Title: Acetic acid

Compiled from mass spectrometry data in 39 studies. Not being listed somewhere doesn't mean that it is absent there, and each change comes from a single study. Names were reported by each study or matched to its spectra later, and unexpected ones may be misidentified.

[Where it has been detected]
- feces (Mus musculus); 6 studies
- feces (Homo sapiens); 5 studies
- blood plasma (Homo sapiens); 3 studies
- blood serum (Homo sapiens); 3 studies
- feces (microbial community with Homo sapiens); 3 studies
- stool (Homo sapiens); 2 studies
- blood serum (Mus musculus); 2 studies
- liver (Mus musculus); 2 studies
- cecal contents (Mus musculus); 2 studies
- feces (Rattus norvegicus); 2 studies
- cultured cells (Beauveria bassiana); 1 study
- larva (Duponchelia fovealis); 1 study
- larva (Duponchelia fovealis with Beauveria bassiana); 1 study
- cecum (Gallus gallus); 1 study
- colon (Homo sapiens); 1 study
- esophageal mucosa (Homo sapiens); 1 study
- BT-474 cells (Homo sapiens); 1 study
- cultured cells (Microchloropsis gaditana); 1 study
- intestine (Mus musculus); 1 study
- blood plasma (Mus musculus); 1 study
- stool (Mus musculus); 1 study
- colon (Mus musculus); 1 study
- extraocular muscle (Mus musculus); 1 study
- quadriceps muscle (Mus musculus); 1 study
- brain (Mus musculus); 1 study
- heart (Mus musculus); 1 study
- feces (Mus musculus with Limosilactobacillus reuteri); 1 study
- cerebral cortex (Rattus norvegicus); 1 study
- cultured cells (Salmonella enterica); 1 study

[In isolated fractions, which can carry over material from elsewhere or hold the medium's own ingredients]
- cultured cells, culture medium (Eggerthella lenta); 1 study
- cultured cells, culture medium (Salmonella enterica); 1 study

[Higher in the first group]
- serum of male student race-walking athletes; immediately after race walk vs before race walk: 2.3-fold (n=19)
- culture medium of human BT-474 breast cancer cells; 0.05 µM rotenone vs untreated (24 h): 2.2-fold (n=3)
- culture medium of human BT-474 breast cancer cells; 0.1 µM rotenone vs untreated (24 h): 2.1-fold (n=3)
- culture medium of human BT-474 breast cancer cells; 1 µM rotenone vs untreated (24 h): 2.3-fold (n=3)
- culture medium of human BT-474 breast cancer cells; 20 µM rotenone vs untreated (24 h): 2.2-fold (n=3)
- Salmonella enterica serovar Typhimurium LT2 cells; 1 mM L-isoleucine vs no supplement, in ridA mutant: 1.7-fold (n=10)
- culture supernatant of Eggerthella lenta grown in defined EDM1 medium; 10 mM acetate vs no added acetate, strain AB8n2, 47.5 h: 7.5-fold (n=3)
- culture supernatant of Eggerthella lenta grown in defined EDM1 medium; 1 mM acetate vs no added acetate, strain Valencia, 28.5 h: 1.8-fold (n=3)
- culture supernatant of Eggerthella lenta grown in defined EDM1 medium; 10 mM acetate vs no added acetate, strain Valencia, 47.5 h: 6.7-fold (n=3)
- fecal pellets of mice; SCFA diet vs control diet: 2.1-fold (n=3)

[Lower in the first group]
- cecal content of C57BL/6 mice; cefoperazone treatment vs no antibiotic, both uninfected: 5.1-fold (n=3)
- cecal content of C57BL/6 mice; C. difficile 630 infection vs mock infection, both after cefoperazone: 3.9-fold (n=5)
- cecal content of C57BL/6 mice; C. difficile VPI 10463 infection vs mock infection, both after cefoperazone: 3.1-fold (n=5)
- feces of mice; germ-free vs conventionally raised, both given water: 11-fold (n=4)
- feces of mice; germ-free vs conventionally raised, both given CMC: 27-fold (n=4)
- feces of mice; germ-free vs conventionally raised, both given P80: 13-fold (n=4)
- feces of mice; CMC vs water, in germ-free mice: 2.5-fold (n=4)
- feces of female mice; high-fat diet vs low-fat diet in wild-type mice: 1.8-fold (n=8)